## FLAG-SMG5 interactors compared with FLAG control pull-downs in human Flp-In T-REx 293 cells

SMG5 is a nonsense-mediated mRNA decay (NMD) factor. It forms a heterodimer with SMG7 and binds phosphorylated UPF1, the central NMD helicase. FLAG-tagged full-length SMG5 or a FLAG-only control was expressed in HEK293-derived Flp-In T-REx cells by doxycycline induction. Protein complexes were then captured with anti-FLAG beads and eluted with FLAG peptide.

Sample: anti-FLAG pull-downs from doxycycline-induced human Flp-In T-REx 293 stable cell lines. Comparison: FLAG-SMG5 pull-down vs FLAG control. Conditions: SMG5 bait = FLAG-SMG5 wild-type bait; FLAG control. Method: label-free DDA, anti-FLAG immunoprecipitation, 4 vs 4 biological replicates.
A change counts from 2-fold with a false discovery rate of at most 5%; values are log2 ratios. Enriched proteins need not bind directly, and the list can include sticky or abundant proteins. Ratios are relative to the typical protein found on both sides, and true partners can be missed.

Of 622 proteins compared, 22 were enriched.

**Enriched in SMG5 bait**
SMG5 (Nonsense-mediated mRNA decay factor SMG5): +8.4, 4/4 agree; RAB1A/RAB1C (Ras-related protein Rab-1A): +1.6, 4/4 agree; MAPKAPK5 (MAP kinase-activated protein kinase 5): +1.0, 4/4 agree; PFKFB3 (6-phosphofructo-2-kinase/fructose-2,6-bisphosphatase 3): +1.0, 4/4 agree.

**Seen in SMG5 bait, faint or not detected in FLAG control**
SMG7 (Nonsense-mediated mRNA decay factor SMG7): 4/4 replicates; TSNAX (Translin-associated protein X): 4/4 replicates; TP53 (Cellular tumor antigen p53): 4/4 replicates; SRP14 (Signal recognition particle 14 kDa protein): 4/4 replicates; EDC4 (Enhancer of mRNA-decapping protein 4): 4/4 replicates; SMU1 (WD40 repeat-containing protein SMU1): 4/4 replicates; ARRB2 (Beta-arrestin-2): 4/4 replicates; HADHA (Trifunctional enzyme subunit alpha, mitochondrial): 4/4 replicates; DCUN1D5 (DCN1-like protein 5): 4/4 replicates; DENR (Density-regulated protein): 4/4 replicates; UPF1 (Regulator of nonsense transcripts 1): 4/4 replicates; COPS6 (COP9 signalosome complex subunit 6): 4/4 replicates; RAB14 (Ras-related protein Rab-14): 4/4 replicates.
TSN (Translin): 4/4 replicates; NAA25 (N-alpha-acetyltransferase 25, NatB auxiliary subunit): 4/4 replicates; KATNA1 (Katanin p60 ATPase-containing subunit A1): 4/4 replicates; IQGAP1 (Ras GTPase-activating-like protein IQGAP1): 4/4 replicates; GTF2B (Transcription initiation factor IIB): 4/4 replicates.

Besides the bait, the proteins found only with SMG5 include its heterodimer partner SMG7, the NMD helicase UPF1 and the decapping enhancer EDC4. This fits SMG5 acting in a UPF1-bound decay complex. Because these are pull-downs, the values reflect co-purification rather than cellular abundance.